# Xenopus tropicalis nap1l1, Nucleosome assembly protein 1-like 1 [A0A6I8QEI5]

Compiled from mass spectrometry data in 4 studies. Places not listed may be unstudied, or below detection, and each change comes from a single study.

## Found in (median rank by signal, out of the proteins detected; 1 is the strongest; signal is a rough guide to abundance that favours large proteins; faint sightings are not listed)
stratum corneum	rank 89 of 290 (1 study)
embryo	rank 300 of 1900 (1 study)
toe tip	rank 530 of 2300 (1 study)
back skin	rank 540 of 2100 (1 study)
toe tip with claw	rank 630 of 2100 (1 study)

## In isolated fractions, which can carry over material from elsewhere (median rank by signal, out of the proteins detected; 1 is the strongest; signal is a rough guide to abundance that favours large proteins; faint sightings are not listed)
skin, stratum corneum	rank 350 of 1200 (1 study)